Title: Neurospora crassa NCU05116 Phosphoglycerate mutase [Q1K5M3]

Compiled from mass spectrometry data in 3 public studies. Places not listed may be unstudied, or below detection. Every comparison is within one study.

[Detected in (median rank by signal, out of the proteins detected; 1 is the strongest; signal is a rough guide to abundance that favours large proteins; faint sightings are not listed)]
- cultured cells — #2000 of 3200 (2 studies, 1700 to 2400)
- conidia — #2400 of 3600 (1 study)
- mycelium — #2400 of 3600 (1 study)